## Mus musculus Gdpd5 (Glycerophosphodiester phosphodiesterase domain-containing protein 5)

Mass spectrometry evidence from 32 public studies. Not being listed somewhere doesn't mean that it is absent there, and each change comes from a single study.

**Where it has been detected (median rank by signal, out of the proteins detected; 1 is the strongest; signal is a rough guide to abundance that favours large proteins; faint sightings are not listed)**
* nucleus accumbens; rank 1500 of 5400 (1 study)
* retina; rank 3500 of 7500 (2 studies, 3400 to 3500)
* glomeruli; rank 4300 of 9700 (1 study)
* hippocampal neurons; rank 4100 of 8000 (1 study)
* cortical neurons; rank 4000 of 7700 (2 studies, 3700 to 4300)
* primary neurons; rank 4400 of 9200 (1 study)
* cortex; rank 3900 of 6700 (1 study)
* cerebellum; rank 4000 of 6900 (3 studies, 3900 to 4500)
* brain; rank 4200 of 7500 (8 studies, middle half 3600 to 4900)
* striatum; rank 4900 of 8300 (2 studies, 4600 to 5100)
* hippocampus; rank 4800 of 7200 (2 studies, 4300 to 5300)
* cerebral cortex; rank 5200 of 7900 (2 studies, 4600 to 5800)
* thalamus; rank 5900 of 8800 (1 study)
* hepatoma cells; rank 5900 of 8600 (1 study)

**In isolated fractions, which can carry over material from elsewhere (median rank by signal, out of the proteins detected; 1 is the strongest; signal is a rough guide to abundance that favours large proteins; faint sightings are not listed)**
* brain microvessels, microvascular fragments; rank 2000 of 9100 (1 study)

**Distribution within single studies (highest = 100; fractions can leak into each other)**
* fractions of 4T1 cells: motile vesicles 100, small extracellular vesicles 60, 2800 g pellet 36, blebbisomes 26, down to large extracellular vesicles 22

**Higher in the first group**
* Compound 27 Elovl1 inhibitor (7 days) vs vehicle, in membrane fraction of bone marrow cells from INR leukemic mice co-cultured with bone marrow endothelial cells: 2.2x (n=3)
* FOXK1 overexpression vs empty vector, both activated with CD3/CD28 for 48 h, in primary CD4+ T cells from mice transduced with a Foxk1 vector vs primary CD4+ T cells from mice transduced with an empty vector: 1.6x (n=4)
* spared nerve injury vs sham surgery, 7 days after, in sciatic nerve of 12-week-old male mice: quantified only in male 12w SNI d7 (n=6)

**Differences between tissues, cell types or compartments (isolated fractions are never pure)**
* MoVes vs small EVs, in extracellular vesicles from mouse 4T1 breast cancer cells: 1.7x higher (n=3)
* MoVes vs large EVs, in extracellular vesicles from mouse 4T1 breast cancer cells: 3.8x higher (n=3)